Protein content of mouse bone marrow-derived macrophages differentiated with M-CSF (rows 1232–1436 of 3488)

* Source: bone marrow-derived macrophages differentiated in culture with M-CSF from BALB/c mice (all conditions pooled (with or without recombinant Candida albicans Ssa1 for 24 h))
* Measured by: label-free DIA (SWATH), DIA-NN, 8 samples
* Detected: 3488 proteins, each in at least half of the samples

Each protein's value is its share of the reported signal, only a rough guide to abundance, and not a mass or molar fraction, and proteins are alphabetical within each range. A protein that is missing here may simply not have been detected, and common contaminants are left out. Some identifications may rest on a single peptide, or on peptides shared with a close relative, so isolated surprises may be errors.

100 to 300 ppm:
gene	accession	name
Abr	Q5SSL4	Active breakpoint cluster region-related protein
Acadvl	P50544	Very long-chain specific acyl-CoA dehydrogenase, mitochondrial
Acly	Q91V92	ATP-citrate synthase
Aco1	P28271	Cytoplasmic aconitate hydratase
Acox3	Q9EPL9	Peroxisomal acyl-coenzyme A oxidase 3
Adpgk	Q8VDL4	ADP-dependent glucokinase
Aif1	O70200	Allograft inflammatory factor 1
Aifm1	Q9Z0X1	Apoptosis-inducing factor 1, mitochondrial
Aip	O08915	AH receptor-interacting protein
Alcam	Q61490	CD166 antigen
Aldh16a1	Q571I9	Aldehyde dehydrogenase family 16 member A1
Aldh3a2	P47740	Aldehyde dehydrogenase family 3 member A2
Alyref	O08583	THO complex subunit 4
Ap1g1	P22892	AP-1 complex subunit gamma-1
Ap1m1	P35585	AP-1 complex subunit mu-1
Ap3b1	Q9Z1T1	AP-3 complex subunit beta-1
Apeh	Q8R146	Acylamino-acid-releasing enzyme
Apip	Q9WVQ5	Methylthioribulose-1-phosphate dehydratase
Arap1	Q4LDD4	Arf-GAP with Rho-GAP domain, ANK repeat and PH domain-containing protein 1
Arhgef2	Q60875	Rho guanine nucleotide exchange factor 2
Arpc5l	Q9D898	Actin-related protein 2/3 complex subunit 5-like protein
Arsa	P50428	Arylsulfatase A
Atg3	Q9CPX6	Ubiquitin-like-conjugating enzyme ATG3
Bcap31	Q61335	B-cell receptor-associated protein 31
C5ar1	P30993	C5a anaphylatoxin chemotactic receptor 1
Cd180	Q62192	CD180 antigen
Cdk5	P49615	Cyclin-dependent kinase 5
Chmp1b1	Q99LU0	Charged multivesicular body protein 1B1
Chtop	Q9CY57	Chromatin target of PRMT1 protein
Clint1	Q99KN9	Clathrin interactor 1
Cnbp	P53996	CCHC-type zinc finger nucleic acid binding protein
Colgalt1	Q8K297	Procollagen galactosyltransferase 1
Commd5	Q8R395	COMM domain-containing protein 5
Commd9	Q8K2Q0	COMM domain-containing protein 9
Comtd1	Q8BIG7	Catechol O-methyltransferase domain-containing protein 1
Copb1	Q9JIF7	Coatomer subunit beta
Cpsf6	Q6NVF9	Cleavage and polyadenylation specificity factor subunit 6
Ctbp2	P56546	C-terminal-binding protein 2
Cutc	Q9D8X1	Copper homeostasis protein cutC homolog
Cyb5r1	Q9DB73	NADH-cytochrome b5 reductase 1
Cyba	Q61462	Cytochrome b-245 light chain
Dctn4	Q8CBY8	Dynactin subunit 4
Ddb1	Q3U1J4	DNA damage-binding protein 1
Ddx39a	Q8VDW0	ATP-dependent RNA helicase DDX39A
Ddx46	Q569Z5	Probable ATP-dependent RNA helicase DDX46
Ddx6	P54823	Probable ATP-dependent RNA helicase DDX6
Dhfr	P00375	Dihydrofolate reductase
Dnpep	Q9Z2W0	Aspartyl aminopeptidase
Dync1li1	Q8R1Q8	Cytoplasmic dynein 1 light intermediate chain 1
Dynll1/Dynll2	P63168	Dynein light chain 1, cytoplasmic
Eif1a	Q60872	Eukaryotic translation initiation factor 1A
Eif3l	Q8QZY1	Eukaryotic translation initiation factor 3 subunit L
Eloc	P83940	Elongin-C
Emc7	Q9EP72	Endoplasmic reticulum membrane protein complex subunit 7
Etf1	Q8BWY3	Eukaryotic peptide chain release factor subunit 1
Etfdh	Q921G7	Electron transfer flavoprotein-ubiquinone oxidoreductase, mitochondrial
Fam162a	Q9D6U8	Protein FAM162A
Galnt7	Q80VA0	N-acetylgalactosaminyltransferase 7
Gas7	Q60780	Growth arrest-specific protein 7
Gatd1	Q8BFQ8	Glutamine amidotransferase-like class 1 domain-containing protein 1
Gdi1	P50396	Rab GDP dissociation inhibitor alpha
Ggh	Q9Z0L8	Gamma-glutamyl hydrolase
Glg1	Q61543	Golgi apparatus protein 1
Glmp	Q9JHJ3	Glycosylated lysosomal membrane protein
Glod4	Q9CPV4	Glyoxalase domain-containing protein 4
Gnai3	Q9DC51	Guanine nucleotide-binding protein G(i) subunit alpha-3
Gps1	Q99LD4	COP9 signalosome complex subunit 1
Grhpr	Q91Z53	Glyoxylate reductase/hydroxypyruvate reductase
Gstp1	P19157	Glutathione S-transferase P 1
Hars1	Q61035	Histidine--tRNA ligase, cytoplasmic
Hebp1	Q9R257	Heme-binding protein 1
Hk2	O08528	Hexokinase-2
Hm13	Q9D8V0	Signal peptide peptidase
Hnrnph1	O35737	Heterogeneous nuclear ribonucleoprotein H
Hsph1	Q61699	Heat shock protein 105 kDa
Ifi202	Q9R002	Interferon-activable protein 202
Ifi211	P0DOV1	Interferon-activable protein 211
Il1rn	P25085	Interleukin-1 receptor antagonist protein
Ilvbl	Q8BU33	2-hydroxyacyl-CoA lyase 2
Ist1	Q9CX00	IST1 homolog
Itm2b	O89051	Integral membrane protein 2B
Ivd	Q9JHI5	Isovaleryl-CoA dehydrogenase, mitochondrial
Klc1	O88447	Kinesin light chain 1
Kpna2	P52293	Importin subunit alpha-1
Lars1	Q8BMJ2	Leucine--tRNA ligase, cytoplasmic
Lnpep	Q8C129	Leucyl-cystinyl aminopeptidase
Lpl	P11152	Lipoprotein lipase
Ly9	Q01965	T-lymphocyte surface antigen Ly-9
Lyrm4	Q8K215	LYR motif-containing protein 4
Magt1	Q9CQY5	Dolichyl-diphosphooligosaccharide--protein glycosyltransferase subunit MAGT1
Mcts1	Q9DB27	Malignant T-cell-amplified sequence 1
Mocos	Q14CH1	Molybdenum cofactor sulfurase
Mogs	Q80UM7	Mannosyl-oligosaccharide glucosidase
Mpdu1	Q9R0Q9	Mannose-P-dolichol utilization defect 1 protein
Mrc1	Q61830	Macrophage mannose receptor 1
Mrpl21	Q9D1N9	Large ribosomal subunit protein bL21m
Mtch1	Q791T5	Mitochondrial carrier homolog 1
Mthfd1	Q922D8	C-1-tetrahydrofolate synthase, cytoplasmic
Mtpn	P62774	Myotrophin
Ncf1	Q09014	Neutrophil cytosol factor 1
Ndufa10	Q99LC3	NADH dehydrogenase [ubiquinone] 1 alpha subcomplex subunit 10, mitochondrial
Ndufa2	Q9CQ75	NADH dehydrogenase [ubiquinone] 1 alpha subcomplex subunit 2
Ndufb4	Q9CQC7	NADH dehydrogenase [ubiquinone] 1 beta subcomplex subunit 4
Ndufb8	Q9D6J5	NADH dehydrogenase [ubiquinone] 1 beta subcomplex subunit 8, mitochondrial
Ndufb9	Q9CQJ8	NADH dehydrogenase [ubiquinone] 1 beta subcomplex subunit 9
Ndufc2	Q9CQ54	NADH dehydrogenase [ubiquinone] 1 subunit C2
Ndufs2	Q91WD5	NADH dehydrogenase [ubiquinone] iron-sulfur protein 2, mitochondrial
Nedd8	P29595	Ubiquitin-like protein NEDD8
Nfkb1	P25799	Nuclear factor NF-kappa-B p105 subunit
Nfkb2	Q9WTK5	Nuclear factor NF-kappa-B p100 subunit
Nherf1	P70441	Na(+)/H(+) exchange regulatory cofactor NHE-RF1
Nipsnap1	O55125	Protein NipSnap homolog 1
Npepps	Q11011	Puromycin-sensitive aminopeptidase
Nrp2	O35375	Neuropilin-2
Nucks1	Q80XU3	Nuclear ubiquitous casein and cyclin-dependent kinase substrate 1
Numa1	E9Q7G0	Nuclear mitotic apparatus protein 1
Numb	Q9QZS3	Protein numb homolog
Pafah1b3	Q61205	Platelet-activating factor acetylhydrolase IB subunit alpha1
Parp1	P11103	Poly [ADP-ribose] polymerase 1
Parp9	Q8CAS9	Protein mono-ADP-ribosyltransferase PARP9
Pcca	Q91ZA3	Propionyl-CoA carboxylase alpha chain, mitochondrial
Pcyox1	Q9CQF9	Prenylcysteine oxidase 1
Pdcd10	Q8VE70	Programmed cell death protein 10
Pea15	Q62048	Astrocytic phosphoprotein PEA-15
Picalm	Q7M6Y3	Phosphatidylinositol-binding clathrin assembly protein
Pitrm1	Q8K411	Presequence protease, mitochondrial
Plcg2	Q8CIH5	1-phosphatidylinositol 4,5-bisphosphate phosphodiesterase gamma-2
Plxna1	P70206	Plexin-A1
Ppm1h	Q3UYC0	Protein phosphatase 1H
Ppp1r21	Q3TDD9	Protein phosphatase 1 regulatory subunit 21
Ppp1r7	Q3UM45	Protein phosphatase 1 regulatory subunit 7
Ppp5c	Q60676	Serine/threonine-protein phosphatase 5
Prxl2b	Q9DB60	Prostamide/prostaglandin F synthase
Psmd1	Q3TXS7	26S proteasome non-ATPase regulatory subunit 1
Psmd5	Q8BJY1	26S proteasome non-ATPase regulatory subunit 5
Ptbp1	P17225	Polypyrimidine tract-binding protein 1
Ptgr2	Q8VDQ1	Prostaglandin reductase 2
Purb	O35295	Transcriptional regulator protein Pur-beta
Pycr2	Q922Q4	Pyrroline-5-carboxylate reductase 2
Rab21	P35282	Ras-related protein Rab-21
Rab31	Q921E2	Ras-related protein Rab-31
Rab3il1	Q8VDV3	Guanine nucleotide exchange factor for Rab-3A
Rab5a	Q9CQD1	Ras-related protein Rab-5A
Rab8a	P55258	Ras-related protein Rab-8A
Rassf2	Q8BMS9	Ras association domain-containing protein 2
Rbbp9	O88851	Serine hydrolase RBBP9
Rbm14	Q8C2Q3	RNA-binding protein 14
Rbmxl1	Q91VM5	RNA binding motif protein, X-linked-like-1
Rcc2	Q8BK67	Protein RCC2
Rheb	Q921J2	GTP-binding protein Rheb
Rnase2	O35291	Non-secretory ribonuclease
Rnf213	E9Q555	E3 ubiquitin-protein ligase RNF213
Rpl17	Q9CPR4	Large ribosomal subunit protein uL22
Rraga	Q80X95	Ras-related GTP-binding protein A
Rufy1	Q8BIJ7	RUN and FYVE domain-containing protein 1
S100a13	P97352	Protein S100-A13
Sacm1l	Q9EP69	Phosphatidylinositol-3-phosphatase SAC1
Samm50	Q8BGH2	Sorting and assembly machinery component 50 homolog
Scamp3	O35609	Secretory carrier-associated membrane protein 3
Sdf2l1	Q9ESP1	Stromal cell-derived factor 2-like protein 1
Selenbp1	P17563	Methanethiol oxidase
Sh3glb1	Q9JK48	Endophilin-B1
Sh3kbp1	Q8R550	SH3 domain-containing kinase-binding protein 1
Sh3pxd2b	A2AAY5	SH3 and PX domain-containing protein 2B
Skp1	Q9WTX5	S-phase kinase-associated protein 1
Slc25a20	Q9Z2Z6	Mitochondrial carnitine/acylcarnitine carrier protein
Slc35f6	Q8VE96	Solute carrier family 35 member F6
Slk	O54988	STE20-like serine/threonine-protein kinase
Snap23	O09044	Synaptosomal-associated protein 23
Snrpf	P62307	Small nuclear ribonucleoprotein F
Snu13	Q9D0T1	NHP2-like protein 1
Snx9	Q91VH2	Sorting nexin-9
Spns1	Q8R0G7	Protein spinster homolog 1
Srgap2	Q91Z67	SLIT-ROBO Rho GTPase-activating protein 2
Srm	Q64674	Spermidine synthase
Srrm2	Q8BTI8	Serine/arginine repetitive matrix protein 2
Srsf10	Q9R0U0	Serine/arginine-rich splicing factor 10
Srsf5	O35326	Serine/arginine-rich splicing factor 5
Ssrp1	Q08943	FACT complex subunit SSRP1
Stxbp3	Q60770	Syntaxin-binding protein 3
Sub1	P11031	Activated RNA polymerase II transcriptional coactivator p15
Taok3	Q8BYC6	Serine/threonine-protein kinase TAO3
Tap1	P21958	Antigen peptide transporter 1
Thop1	Q8C1A5	Thimet oligopeptidase
Timm9	Q9WV98	Mitochondrial import inner membrane translocase subunit Tim9
Tmod3	Q9JHJ0	Tropomodulin-3
Tomm20	Q9DCC8	Mitochondrial import receptor subunit TOM20 homolog
Tomm22	Q9CPQ3	Mitochondrial import receptor subunit TOM22 homolog
Tomm40	Q9QYA2	Mitochondrial import receptor subunit TOM40 homolog
Top1	Q04750	DNA topoisomerase 1
Tpm1	P58771	Tropomyosin alpha-1 chain
Tpp2	Q64514	Tripeptidyl-peptidase 2
Tsfm	Q9CZR8	Elongation factor Ts, mitochondrial
U2af2	P26369	Splicing factor U2AF 65 kDa subunit
Uba2	Q9Z1F9	SUMO-activating enzyme subunit 2
Ube2i	P63280	SUMO-conjugating enzyme UBC9
Ube2k	P61087	Ubiquitin-conjugating enzyme E2 K
Ube2m	P61082	NEDD8-conjugating enzyme Ubc12
Ubxn1	Q922Y1	UBX domain-containing protein 1
Ufd1	P70362	Ubiquitin recognition factor in ER-associated degradation protein 1
Vps13c	Q8BX70	Intermembrane lipid transfer protein VPS13C
Wars1	P32921	Tryptophan--tRNA ligase, cytoplasmic
Washc4	Q3UMB9	WASH complex subunit 4
Xpnpep1	Q6P1B1	Xaa-Pro aminopeptidase 1
Znf207	Q9JMD0	BUB3-interacting and GLEBS motif-containing protein ZNF207